== Car14 Carbonic anhydrase 14 in Rattus norvegicus ==

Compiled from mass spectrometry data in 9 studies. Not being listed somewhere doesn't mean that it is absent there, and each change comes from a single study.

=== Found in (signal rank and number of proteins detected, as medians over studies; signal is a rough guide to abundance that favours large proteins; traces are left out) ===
- kidney tubules	rank 910 of 5900 (1 study)
- spinal cord	rank 1100 of 6700 (2 studies, 780 to 1400)
- glomerulus	rank 1100 of 6200 (1 study)
- atrial cardiomyocytes	rank 1400 of 4400 (1 study)
- left ventricle	rank 1700 of 5400 (1 study)
- heart	rank 2100 of 5700 (2 studies, 1500 to 2600)
- right ventricle	rank 2300 of 5300 (1 study)
- right atrium	rank 2600 of 5700 (1 study)
- cardiomyocytes	rank 2500 of 4700 (2 studies, 2300 to 2700)
- left atrium	rank 2700 of 5600 (1 study)

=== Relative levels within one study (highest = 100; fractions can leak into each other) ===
- left ventricle 100, right ventricle 59, right atrium 44, left atrium 38

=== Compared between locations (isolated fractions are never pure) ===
- heart tissue of rats; left atrium vs left ventricle: 2.7-fold lower (n=3)